Caenorhabditis elegans sams-3 – Probable S-adenosylmethionine synthase 3

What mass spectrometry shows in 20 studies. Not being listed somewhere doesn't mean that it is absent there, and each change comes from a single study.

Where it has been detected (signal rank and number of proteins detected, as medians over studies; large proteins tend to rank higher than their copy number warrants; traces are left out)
L4 larva: no. 270 of 6000 (1 study)
whole organism: no. 400 of 5100 (3 studies, 330 to 530)
whole animal: no. 430 of 5200 (2 studies, 310 to 540)
whole body: no. 510 of 5100 (7 studies, 170 to 1200)
young adult: no. 400 of 3000 (2 studies, 390 to 420)
intestine: no. 1200 of 2100 (1 study)
gonad: no. 1400 of 2500 (1 study)
adult worm: no. 1300 of 2100 (1 study)
larva: no. 2200 of 3300 (1 study)

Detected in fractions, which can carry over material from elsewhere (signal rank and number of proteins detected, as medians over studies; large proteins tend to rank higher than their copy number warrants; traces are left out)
whole-animal lysate, soluble fraction: no. 280 of 4000 (1 study)
L4 larva, mitochondria: no. 780 of 5900 (1 study)
whole animal, insoluble fraction: no. 680 of 3900 (1 study)

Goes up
insoluble fraction of lysate from non-synchronized hsp-17 deletion Caenorhabditis elegans heated at 37 °C; added Sip1 vs no added chaperone: 6-fold (n=4)

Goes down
single whole adult Caenorhabditis elegans worms; adult day 10 vs adult day 1: quantified only in Day 1 (n=10)
single whole adult Caenorhabditis elegans worms; adult day 5 vs adult day 1: quantified only in Day 1 (n=11)
whole adult C. elegans worms; day 15 vs day 1 of adulthood, wild type: 1.6-fold (n=4)
whole adult Caenorhabditis elegans worms fed E. coli HT115; ncl-1 RNAi vs control RNAi at adult day 2: 1.5-fold (n=5)
whole adult Caenorhabditis elegans worms fed E. coli HT115; adult day 12 vs adult day 2, both control RNAi: 2.6-fold (n=5)

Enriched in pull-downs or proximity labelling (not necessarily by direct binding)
TurboID proximity-labelling pull-downs from adult Caenorhabditis elegans; TurboID::NPP-14 pull-down vs TurboID::PIE-1 3'UTR control: 2.6-fold (n=3)